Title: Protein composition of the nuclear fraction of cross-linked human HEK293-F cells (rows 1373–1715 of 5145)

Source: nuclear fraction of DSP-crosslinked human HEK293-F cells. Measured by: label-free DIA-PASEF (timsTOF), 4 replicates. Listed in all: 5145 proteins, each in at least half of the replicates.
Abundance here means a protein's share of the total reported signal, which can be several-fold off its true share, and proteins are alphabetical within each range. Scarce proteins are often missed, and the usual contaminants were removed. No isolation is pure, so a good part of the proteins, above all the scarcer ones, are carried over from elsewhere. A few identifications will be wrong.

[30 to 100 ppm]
• A0A1W2PNV4, Actin-related protein 2/3 complex subunit 1A
• A0A1W2PRB8, Cofactor required for Sp1 transcriptional activation subunit 6
• AATF, Protein AATF: known location: nucleus and nucleolus
• ABCD3, ATP-binding cassette sub-family D member 3: known location: peroxisome
• ABI1, Abl interactor 1: known location: cytoplasm and nucleus
• ACBD3, Golgi resident protein GCP60: known location: Golgi and mitochondrion
• ACOT7, Cytosolic acyl coenzyme A thioester hydrolase: known location: cytoplasm and cytosol
• ACSL4, Long-chain-fatty-acid--CoA ligase 4: known location: mitochondrion and peroxisome
• ADD2, Beta-adducin: known location: cytoplasm and cytoskeleton
• ADRM1, Proteasomal ubiquitin receptor ADRM1: known location: cytoplasm and nucleus
• AFF4, AF4/FMR2 family member 4: known location: nucleus and chromosome
• AIP, AH receptor-interacting protein: known location: cytoplasm
• ALDH3A2, Aldehyde dehydrogenase family 3 member A2: known location: microsome membrane and endoplasmic reticulum
• ANP32E, Acidic leucine-rich nuclear phosphoprotein 32 family member E: known location: cytoplasm and nucleus
• ANXA1, Annexin A1: known location: nucleus and cytoplasm
• AP2A2, AP-2 complex subunit alpha-2: known location: cell membrane and membrane
• ARF1, ADP-ribosylation factor 1: known location: Golgi and synapse
• ARID3A, AT-rich interactive domain-containing protein 3A: known location: nucleus and cytoplasm
• ARMCX3, Armadillo repeat-containing X-linked protein 3: known location: mitochondrion and cytoplasm
• ATP1A1, Sodium/potassium-transporting ATPase subunit alpha-1: known location: cell membrane and basolateral cell membrane
• ATP6V0A1, V-type proton ATPase 116 kDa subunit a 1: known location: cytoplasmic vesicle and clathrin-coated vesicle membrane
• ATRX, Transcriptional regulator ATRX: known location: nucleus and chromosome
• B3GAT3, Galactosylgalactosylxylosylprotein 3-beta-glucuronosyltransferase 3: known location: Golgi
• BAG2, BAG family molecular chaperone regulator 2
• BAZ2A, Bromodomain adjacent to zinc finger domain protein 2A: known location: nucleus and nucleolus
• BCAS2, Pre-mRNA-splicing factor SPF27: known location: nucleus and nucleolus
• BLM, RecQ-like DNA helicase BLM: known location: nucleus
• BMS1, Ribosome biogenesis protein BMS1 homolog: known location: nucleus and nucleolus
• BRAT1, Integrator complex assembly factor BRAT1: known location: nucleus and cytoplasm
• BRCC3, Lys-63-specific deubiquitinase BRCC36: known location: nucleus and cytoplasm
• BRD1, Bromodomain-containing protein 1: known location: nucleus and chromosome
• BRD3, Bromodomain-containing protein 3: known location: nucleus and chromosome
• BRMS1L, Breast cancer metastasis-suppressor 1-like protein: known location: nucleus
• BUD13, BUD13 homolog: known location: nucleus
• CACYBP, Calcyclin-binding protein: known location: nucleus and cytoplasm
• CBX4, E3 SUMO-protein ligase CBX4: known location: nucleus
• CCDC137, Coiled-coil domain-containing protein 137: known location: chromosome
• CCDC47, PAT complex subunit CCDC47: known location: endoplasmic reticulum and rough endoplasmic reticulum membrane
• CCNB1, G2/mitotic-specific cyclin-B1: known location: cytoplasm and nucleus
• CCNL1, Cyclin-L1: known location: nucleus and nucleoplasm
• CD2AP, CD2-associated protein: known location: cytoplasm and cytoskeleton
• CDC45, Cell division control protein 45 homolog: known location: nucleus and chromosome
• CDK2, Cyclin-dependent kinase 2: known location: cytoplasm and cytoskeleton
• CDK9, Cyclin-dependent kinase 9: known location: nucleus and cytoplasm
• CDKN2AIP, CDKN2A-interacting protein: known location: nucleus and nucleoplasm
• CDYL, Chromodomain Y-like protein: known location: nucleus and chromosome
• CEBPZ, CCAAT/enhancer-binding protein zeta: known location: nucleus
• CENPB, Major centromere autoantigen B: known location: nucleus and chromosome
• CENPF, Centromere protein F: known location: cytoplasm and perinuclear region
• CETN2, Centrin-2: known location: cytoplasm and cytoskeleton
• CFDP1, Craniofacial development protein 1: known location: chromosome and centromere
• CHD1L, Chromodomain-helicase-DNA-binding protein 1-like: known location: nucleus and chromosome
• CHD2, Chromodomain-helicase-DNA-binding protein 2: known location: nucleus
• CHD8, Chromodomain-helicase-DNA-binding protein 8: known location: nucleus
• CIAO1, Probable cytosolic iron-sulfur protein assembly protein CIAO1: known location: cytoplasm
• CLASRP, CLK4-associating serine/arginine rich protein: known location: nucleus
• CLIC4, Chloride intracellular channel protein 4: known location: cytoplasm and cytoskeleton
• CLTCL1, Clathrin heavy chain 2: known location: cytoplasmic vesicle membrane and membrane
• CMSS1, Protein CMSS1
• CMTR1, Cap-specific mRNA (nucleoside-2'-O-)-methyltransferase 1: known location: nucleus
• COLGALT1, Procollagen galactosyltransferase 1: known location: endoplasmic reticulum
• COPS6, COP9 signalosome complex subunit 6: known location: nucleus and cytoplasm
• COPS8, COP9 signalosome complex subunit 8: known location: cytoplasm and nucleus
• COX6C, Cytochrome c oxidase subunit 6C: known location: mitochondrion
• COX7A2, Cytochrome c oxidase subunit 7A2, mitochondrial: known location: mitochondrion
• CPNE3, Copine-3: known location: nucleus and cytoplasm
• CPNE8, Copine-8
• CREB1, Cyclic AMP-responsive element-binding protein 1: known location: nucleus
• CRKL, Crk-like protein
• CSDE1, Cold shock domain-containing protein E1: known location: cytoplasm and stress granule
• CSNK1D, Casein kinase I isoform delta: known location: cytoplasm and nucleus
• CTCF, Transcriptional repressor CTCF: known location: nucleus and nucleoplasm
• CTDSPL2, CTD small phosphatase-like protein 2
• CUSTOS, Protein CUSTOS: known location: nucleus
• CUTC, Copper homeostasis protein cutC homolog: known location: cytoplasm and nucleus
• DAP3, Small ribosomal subunit protein mS29: known location: mitochondrion
• DDX20, Probable ATP-dependent RNA helicase DDX20: known location: cytoplasm and nucleus
• DDX24, ATP-dependent RNA helicase DDX24: known location: cytoplasm and nucleus
• DGCR8, Microprocessor complex subunit DGCR8: known location: nucleus and nucleolus
• DHFR, Dihydrofolate reductase: known location: mitochondrion and cytoplasm
• DHX36, ATP-dependent DNA/RNA helicase DHX36: known location: nucleus and cytoplasm
• DLG1, Disks large homolog 1: known location: cell membrane and basolateral cell membrane
• DNAJB6, DnaJ homolog subfamily B member 6: known location: cytoplasm and perinuclear region
• DNAJC11, DnaJ homolog subfamily C member 11: known location: mitochondrion
• DNAJC7, DnaJ homolog subfamily C member 7: known location: cytoplasm and nucleus
• DNM1L, Dynamin-1-like protein: known location: cytoplasm and cytosol
• DR1, Protein Dr1: known location: nucleus
• DYNC1LI1, Cytoplasmic dynein 1 light intermediate chain 1: known location: cytoplasm and chromosome
• EBF3, Transcription factor COE3: known location: nucleus
• EDC4, Enhancer of mRNA-decapping protein 4: known location: cytoplasm and p-body
• EHMT1, Histone-lysine N-methyltransferase EHMT1: known location: nucleus and chromosome
• EIF1AX, Eukaryotic translation initiation factor 1A, X-chromosomal: known location: cytoplasm
• EIF3D, Eukaryotic translation initiation factor 3 subunit D: known location: cytoplasm
• EIF4G1, Eukaryotic translation initiation factor 4 gamma 1
• ELAC2, Zinc phosphodiesterase ELAC protein 2: known location: mitochondrion and nucleus
• EPB41, Protein 4.1: known location: cytoplasm and cytoskeleton
• EPB41L3, Erythrocyte membrane protein band 4.1 like 3
• EPHA2, Ephrin type-A receptor 2: known location: cell membrane and cell projection
• EPRS1, Bifunctional glutamate/proline--tRNA ligase: known location: cytoplasm and cytosol
• ERCC2, General transcription and DNA repair factor IIH helicase subunit XPD: known location: nucleus and cytoplasm
• ERCC4, DNA repair endonuclease XPF: known location: nucleus and chromosome
• ESS2, Splicing factor ESS-2 homolog: known location: nucleus
• FARSA, Phenylalanine--tRNA ligase alpha subunit: known location: cytoplasm
• FBRS, Fibrosin
• FLNC, Filamin-C: known location: cytoplasm and membrane
• FTO, Alpha-ketoglutarate-dependent dioxygenase FTO
• GADD45GIP1, Large ribosomal subunit protein mL64: known location: mitochondrion and nucleus
• GATA6, Transcription factor GATA-6: known location: nucleus
• GDI2, Rab GDP dissociation inhibitor beta: known location: cytoplasm and membrane
• GLE1, mRNA export factor GLE1: known location: nucleus and cytoplasm
• GLG1, Golgi apparatus protein 1: known location: Golgi and cytoplasm
• GLIPR2, Golgi-associated plant pathogenesis-related protein 1: known location: Golgi
• GLUL, Glutamine synthetase: known location: cytoplasm and cytosol
• GOLGA2, Golgin subfamily A member 2: known location: Golgi and endoplasmic reticulum
• GOLGA3, Golgin subfamily A member 3: known location: cytoplasm and Golgi
• GOSR1, Golgi SNAP receptor complex member 1: known location: Golgi
• GOT2, Aspartate aminotransferase, mitochondrial: known location: mitochondrion and cell membrane
• GPS1, COP9 signalosome complex subunit 1: known location: cytoplasm and nucleus
• GPX4, Phospholipid hydroperoxide glutathione peroxidase GPX4: known location: mitochondrion and cytoplasm
• GSE1, Genetic suppressor element 1
• GSTO1, Glutathione S-transferase omega-1: known location: cytoplasm and cytosol
• GTF2E1, General transcription factor IIE subunit 1: known location: nucleus
• GTF2F2, General transcription factor IIF subunit 2: known location: nucleus
• H2BC12, Histone H2B type 1-K: known location: nucleus and chromosome
• HDGFL2, Hepatoma-derived growth factor-related protein 2: known location: nucleus and cytoplasm
• HEATR3, HEAT repeat-containing protein 3
• HIGD1A, HIG1 domain family member 1A, mitochondrial: known location: mitochondrion
• HIRA, Protein HIRA: known location: nucleus and pml body
• HMGN4, High mobility group nucleosome-binding domain-containing protein 4: known location: nucleus
• HPRT1, Hypoxanthine-guanine phosphoribosyltransferase: known location: cytoplasm
• HS2ST1, Heparan sulfate 2-O-sulfotransferase 1: known location: Golgi
• HSPH1, Heat shock protein 105 kDa: known location: cytoplasm
• ICE2, Little elongation complex subunit 2: known location: nucleus
• IMPDH2, Inosine-5'-monophosphate dehydrogenase
• INO80C, INO80 complex subunit C: known location: nucleus
• INTS1, Integrator complex subunit 1: known location: nucleus
• INTS13, Integrator complex subunit 13: known location: nucleus and cytoplasm
• INTS14, Integrator complex subunit 14: known location: nucleus
• INTS5, Integrator complex subunit 5: known location: nucleus and cytoplasm
• IQGAP1, Ras GTPase-activating-like protein IQGAP1: known location: cell membrane and nucleus
• JUN, Transcription factor Jun: known location: nucleus
• KIF22, Kinesin-like protein KIF22: known location: nucleus and cytoplasm
• KIF23, Kinesin-like protein KIF23: known location: nucleus and cytoplasm
• KIF2A, Kinesin-like protein
• KIF2C, Kinesin-like protein KIF2C: known location: cytoplasm and cytoskeleton
• KIF5B, Kinesin-1 heavy chain: known location: cytoplasm and cytoskeleton
• KIFC1, Kinesin-like protein KIFC1: known location: nucleus and cytoplasm
• LEMD2, LEM domain-containing protein 2: known location: nucleus and cytoplasm
• LENG8, Leukocyte receptor cluster member 8
• LIN28B, Protein lin-28 homolog B: known location: nucleus and nucleolus
• LIN54, Protein lin-54 homolog: known location: nucleus
• LMAN1, Protein ERGIC-53: known location: endoplasmic reticulum and Golgi
• LSM12, Protein LSM12: known location: cytoplasm
• LSM5, U6 snRNA-associated Sm-like protein LSm5: known location: nucleus
• LSM7, U6 snRNA-associated Sm-like protein LSm7: known location: nucleus
• LYAR, Cell growth-regulating nucleolar protein: known location: nucleus and nucleolus
• MAP4K4, non-specific serine/threonine protein kinase
• MAPK14, Mitogen-activated protein kinase 14: known location: cytoplasm and nucleus
• MAPK3, Mitogen-activated protein kinase 3: known location: cytoplasm and nucleus
• MARS1, Methionine--tRNA ligase, cytoplasmic: known location: cytoplasm and cytosol
• MAU2, MAU2 chromatid cohesion factor homolog: known location: nucleus and nucleoplasm
• MCM3AP, Germinal-center associated nuclear protein: known location: nucleus and nuclear pore complex
• MEAF6, Chromatin modification-related protein MEAF6: known location: nucleus and nucleolus
• MED12, Mediator of RNA polymerase II transcription subunit 12: known location: nucleus
• MED15, Mediator of RNA polymerase II transcription subunit 15: known location: cytoplasm and nucleus
• MED24, Mediator of RNA polymerase II transcription subunit 24: known location: nucleus
• MED25, Mediator of RNA polymerase II transcription subunit 25: known location: nucleus
• MGA, MAX gene-associated protein
• MID1, E3 ubiquitin-protein ligase Midline-1: known location: cytoplasm and cytoskeleton
• MIS12, Protein MIS12 homolog: known location: chromosome and centromere
• MLEC, Malectin: known location: endoplasmic reticulum
• MOGS, Mannosyl-oligosaccharide glucosidase: known location: endoplasmic reticulum
• MPG, DNA-3-methyladenine glycosylase: known location: cytoplasm and mitochondrion
• MRGBP, MRG/MORF4L-binding protein: known location: nucleus
• MRPL11, Large ribosomal subunit protein uL11m: known location: mitochondrion
• MRPL19, Large ribosomal subunit protein bL19m: known location: mitochondrion
• MRPL38, Large ribosomal subunit protein mL38: known location: mitochondrion
• MRPL4, Large ribosomal subunit protein uL4m: known location: mitochondrion
• MRPL43, Large ribosomal subunit protein mL43: known location: mitochondrion
• MRPS28, Small ribosomal subunit protein bS1m: known location: mitochondrion
• MRPS7, Small ribosomal subunit protein uS7m: known location: mitochondrion
• MSH3, DNA mismatch repair protein Msh3
• MT-ND5, NADH-ubiquinone oxidoreductase chain 5: known location: mitochondrion
• MTA3, Metastasis-associated protein MTA3: known location: nucleus and cytoplasm
• MTHFD1, C-1-tetrahydrofolate synthase, cytoplasmic: known location: cytoplasm
• MYO1C, Unconventional myosin-Ic: known location: cytoplasm and nucleus
• MYO1D, Unconventional myosin-Id: known location: cytoplasm and perikaryon
• NCAPD3, Condensin-2 complex subunit D3: known location: nucleus
• NCAPG, Condensin complex subunit 3: known location: nucleus and cytoplasm
• NCAPH, Condensin complex subunit 2: known location: nucleus and cytoplasm
• NCKAP1, Nck-associated protein 1: known location: cell membrane and cell projection
• NCLN, BOS complex subunit NCLN: known location: endoplasmic reticulum
• NCOR1, Nuclear receptor corepressor 1
• NDUFA4, Cytochrome c oxidase subunit NDUFA4: known location: mitochondrion
• NDUFA6, NADH dehydrogenase [ubiquinone] 1 alpha subcomplex subunit 6: known location: mitochondrion
• NDUFB3, NADH dehydrogenase [ubiquinone] 1 beta subcomplex subunit 3: known location: mitochondrion
• NDUFB5, NADH dehydrogenase [ubiquinone] 1 beta subcomplex subunit 5, mitochondrial: known location: mitochondrion
• NDUFS6, NADH dehydrogenase [ubiquinone] iron-sulfur protein 6, mitochondrial: known location: mitochondrion
• NDUFS8, NADH dehydrogenase [ubiquinone] iron-sulfur protein 8, mitochondrial: known location: mitochondrion
• NKTR, NK-tumor recognition protein: known location: cell membrane
• NKX2-5, Homeobox protein Nkx-2.5: known location: nucleus
• NOL10, Nucleolar protein 10: known location: nucleus and nucleolus
• NOL11, Nucleolar protein 11: known location: nucleus and nucleolus
• NOM1, Nucleolar MIF4G domain-containing protein 1: known location: nucleus and nucleolus
• NOP10, H/ACA ribonucleoprotein complex subunit 3: known location: nucleus and nucleolus
• NOP53, Ribosome biogenesis protein NOP53: known location: nucleus and nucleolus
• NOP9, Nucleolar protein 9
• NR2C2, Nuclear receptor subfamily 2 group C member 2: known location: nucleus
• NR2F2, COUP transcription factor 2: known location: nucleus
• NSD2, Histone-lysine N-methyltransferase NSD2: known location: nucleus and chromosome
• NSF, Vesicle-fusing ATPase: known location: cytoplasm
• NSMCE4A, Non-structural maintenance of chromosomes element 4 homolog A: known location: nucleus and chromosome
• NTPCR, Cancer-related nucleoside-triphosphatase
• NUP188, Nucleoporin NUP188: known location: nucleus and nuclear pore complex
• NUSAP1, Nucleolar and spindle-associated protein 1: known location: cytoplasm and nucleus
• P4HA2, Prolyl 4-hydroxylase subunit alpha-2: known location: endoplasmic reticulum
• PA2G4, Proliferation-associated protein 2G4: known location: cytoplasm and nucleus
• PAFAH1B1, Platelet-activating factor acetylhydrolase IB subunit beta: known location: cytoplasm and cytoskeleton
• PAFAH1B3, Platelet-activating factor acetylhydrolase IB subunit alpha1: known location: cytoplasm
• PALS2, Protein PALS2: known location: membrane
• PAPOLA, Poly(A) polymerase alpha: known location: cytoplasm and nucleus
• PATZ1, POZ-, AT hook-, and zinc finger-containing protein 1: known location: nucleus
• PCGF3, Polycomb group RING finger protein 3: known location: nucleus and nucleoplasm
• PCNP, PEST proteolytic signal-containing nuclear protein: known location: nucleus
• PDAP1, 28 kDa heat- and acid-stable phosphoprotein
• PDCD5, Programmed cell death protein 5
• PDIA4, Protein disulfide-isomerase A4: known location: endoplasmic reticulum and melanosome
• PDLIM5, PDZ and LIM domain protein 5: known location: postsynaptic density and presynapse
• PGAM1, Phosphoglycerate mutase 1
• PHF2, Lysine-specific demethylase PHF2: known location: nucleus and nucleolus
• PHF3, PHD finger protein 3
• PI4KA, Phosphatidylinositol 4-kinase alpha: known location: cytoplasm and cell membrane
• PIGT, Phosphatidylinositol glycan anchor biosynthesis class T
• PIN4, Peptidyl-prolyl cis-trans isomerase NIMA-interacting 4: known location: nucleus and nucleolus
• PNISR, Arginine/serine-rich protein PNISR: known location: nucleus
• POLA1, DNA polymerase alpha catalytic subunit: known location: nucleus and cytoplasm
• POLA2, DNA polymerase alpha subunit B: known location: nucleus
• POLD3, DNA polymerase delta subunit 3: known location: cytoplasm and nucleus
• POLR1G, DNA-directed RNA polymerase I subunit RPA34: known location: nucleus and nucleolus
• POM121C, Nuclear envelope pore membrane protein POM 121C: known location: nucleus and nuclear pore complex
• PPA1, Inorganic pyrophosphatase: known location: cytoplasm
• PPIL3, Peptidyl-prolyl cis-trans isomerase-like 3
• PRDX4, Peroxiredoxin-4: known location: cytoplasm and endoplasmic reticulum
• PRIM2, DNA primase large subunit
• PRKAR2A, cAMP-dependent protein kinase type II-alpha regulatory subunit: known location: cytoplasm and cell membrane
• PRMT5, Protein arginine N-methyltransferase 5: known location: cytoplasm and nucleus
• PRR3, Proline-rich protein 3
• PSMD13, 26S proteasome non-ATPase regulatory subunit 13
• PTBP3, Polypyrimidine tract-binding protein 3
• PTGES3, Prostaglandin E synthase 3: known location: cytoplasm
• PUM3, Pumilio homolog 3: known location: nucleus and nucleolus
• PURA, Transcriptional activator protein Pur-alpha: known location: nucleus
• QARS1, Glutamine--tRNA ligase: known location: cytoplasm and cytosol
• RAB1A, Ras-related protein Rab-1A: known location: Golgi and endoplasmic reticulum
• RAB6A, Ras-related protein Rab-6A: known location: Golgi and cytoplasmic vesicle
• RACGAP1, Rac GTPase-activating protein 1: known location: nucleus and cytoplasm
• RAI14, Ankycorbin: known location: cytoplasm and cytoskeleton
• RARS1, Arginine--tRNA ligase, cytoplasmic: known location: cytoplasm and cytosol
• RBM15B, Putative RNA-binding protein 15B: known location: nucleus and nucleoplasm
• RBM4B, RNA-binding protein 4B: known location: nucleus and nucleolus
• RBM7, RNA-binding protein 7: known location: nucleus and nucleoplasm
• RBMX2, RNA-binding motif protein, X-linked 2: known location: nucleus
• RDX, Radixin: known location: cell membrane and cytoplasm
• RHOA, Transforming protein RhoA: known location: cell membrane and cytoplasm
• RMDN3, Regulator of microtubule dynamics protein 3: known location: mitochondrion and cytoplasm
• RNH1, Ribonuclease inhibitor: known location: cytoplasm and nucleus
• RPL36A, Large ribosomal subunit protein eL42: known location: cytoplasm
• RPP25L, Ribonuclease P protein subunit p25-like protein: known location: nucleus
• RPP38, Ribonuclease P protein subunit p38: known location: nucleus and nucleolus
• RRBP1, Ribosome-binding protein 1: known location: endoplasmic reticulum
• RRP8, Ribosomal RNA-processing protein 8: known location: nucleus and nucleolus
• RRS1, Ribosome biogenesis regulatory protein homolog: known location: nucleus and nucleolus
• RXRB, Retinoic acid receptor RXR-beta: known location: nucleus and cytoplasm
• RYBP, RING1 and YY1-binding protein: known location: nucleus and cytoplasm
• SAR1A, Small COPII coat GTPase SAR1A: known location: endoplasmic reticulum and Golgi
• SDAD1, Protein SDA1 homolog: known location: nucleus and nucleolus
• SDHA, Succinate dehydrogenase [ubiquinone] flavoprotein subunit, mitochondrial: known location: mitochondrion
• SEC16A, Protein transport protein Sec16A: known location: endoplasmic reticulum and Golgi
• SEC61A1, Protein transport protein Sec61 subunit alpha isoform 1: known location: endoplasmic reticulum
• SEPTIN8, Septin-8: known location: cytoplasm and cytoskeleton
• SFSWAP, Splicing factor, suppressor of white-apricot homolog: known location: nucleus
• SKP2, S-phase kinase-associated protein 2: known location: cytoplasm and nucleus
• SMARCD2, SWI/SNF-related matrix-associated actin-dependent regulator of chromatin subfamily D member 2: known location: nucleus
• SMC6, Structural maintenance of chromosomes protein 6: known location: nucleus and chromosome
• SNX2, Sorting nexin-2: known location: early endosome membrane and cell projection
• SPDL1, Protein Spindly: known location: cytoplasm and cytoskeleton
• SPOUT1, 28S rRNA (uridine-N(3))-methyltransferase: known location: cytoplasm and cytoskeleton
• SPTBN2, Spectrin beta chain
• SRBD1, S1 RNA-binding domain-containing protein 1
• SRPK1, SRSF protein kinase 1: known location: cytoplasm and nucleus
• STUB1, E3 ubiquitin-protein ligase CHIP: known location: cytoplasm and nucleus
• SUGP1, SURP and G-patch domain-containing protein 1: known location: nucleus
• SUN1, Sad1 and UNC84 domain containing 1
• SURF2, Surfeit locus protein 2
• SYF2, Pre-mRNA-splicing factor SYF2: known location: nucleus
• SYNE2, Nesprin-2: known location: nucleus and sarcoplasmic reticulum membrane
• TAF6L, TAF6-like RNA polymerase II p300/CBP-associated factor-associated factor 65 kDa subunit 6L: known location: nucleus
• TAF7, Transcription initiation factor TFIID subunit 7: known location: nucleus
• TAF9B, Transcription initiation factor TFIID subunit 9B: known location: nucleus
• TASOR, Protein TASOR: known location: nucleus and chromosome
• TCF20, Transcription factor 20: known location: nucleus
• TERF2IP, Telomeric repeat-binding factor 2-interacting protein 1: known location: nucleus and cytoplasm
• TJP2, Tight junction protein 2: known location: cell junction and adherens junction
• TLE1, Transducin-like enhancer protein 1: known location: nucleus
• TLK2, Serine/threonine-protein kinase tousled-like 2: known location: nucleus and nucleoplasm
• TMED10, Transmembrane emp24 domain-containing protein 10: known location: endoplasmic reticulum and Golgi
• TMEM165, Putative divalent cation/proton antiporter TMEM165: known location: Golgi
• TMOD1, Tropomodulin-1: known location: cytoplasm and cytoskeleton
• TOPBP1, DNA topoisomerase 2-binding protein 1: known location: nucleus and chromosome
• TPX2, Targeting protein for Xklp2: known location: nucleus and cytoplasm
• TRIM11, E3 ubiquitin-protein ligase TRIM11: known location: cytoplasm and nucleus
• TRIR, Telomerase RNA component interacting RNase
• TRMT1L, tRNA (guanine(27)-N(2))-dimethyltransferase: known location: nucleus and nucleolus
• TSR1, Pre-rRNA-processing protein TSR1 homolog: known location: nucleus and nucleolus
• TUBB2A, Tubulin beta-2A chain: known location: cytoplasm and cytoskeleton
• TWF1, Twinfilin-1: known location: cytoplasm and cytoskeleton
• TXNDC5, Thioredoxin domain-containing protein 5: known location: endoplasmic reticulum
• UBAP2L, Ubiquitin-associated protein 2-like: known location: nucleus and chromosome
• UBE2A, Ubiquitin-conjugating enzyme E2 A: known location: late endosome and lysosome
• UCHL5, Ubiquitin carboxyl-terminal hydrolase isozyme L5: known location: cytoplasm and nucleus
• UQCRB, Cytochrome b-c1 complex subunit 7: known location: mitochondrion
• USP1, Ubiquitin carboxyl-terminal hydrolase 1: known location: nucleus
• USP11, Ubiquitin carboxyl-terminal hydrolase 11: known location: nucleus and cytoplasm
• USP9X, Ubiquitin carboxyl-terminal hydrolase 9X: known location: cytoplasm and cytosol
• UTP20, Small subunit processome component 20 homolog: known location: nucleus and nucleolus
• UTRN, Utrophin: known location: postsynaptic cell membrane and cytoplasm
• VBP1, Prefoldin subunit 3: known location: cytoplasm and nucleus
• VCL, Vinculin: known location: cell membrane and cell junction
• WBP2, WW domain-binding protein 2: known location: cytoplasm and nucleus
• WDR6, tRNA (34-2'-O)-methyltransferase regulator WDR6: known location: cytoplasm
• WDR77, Methylosome protein WDR77: known location: nucleus and cytoplasm
• XPO7, Exportin-7: known location: cytoplasm and nucleus
• YEATS2, YEATS domain-containing protein 2: known location: nucleus
• ZBTB11, Zinc finger and BTB domain-containing protein 11: known location: nucleus and nucleolus
• ZBTB21, Zinc finger and BTB domain-containing protein 21: known location: nucleus
• ZBTB9, Zinc finger and BTB domain-containing protein 9: known location: nucleus
• ZFC3H1, Zinc finger C3H1 domain-containing protein: known location: nucleus
• ZHX2, Zinc fingers and homeoboxes protein 2: known location: nucleus
• ZMYM2, Zinc finger MYM-type protein 2: known location: nucleus
• ZMYND8, Zinc finger MYND-type containing 8
• ZNF629, Zinc finger protein 629: known location: nucleus
• ZNF687, Zinc finger protein 687: known location: cytoplasm and nucleus
• ZZZ3, ZZ-type zinc finger-containing protein 3: known location: nucleus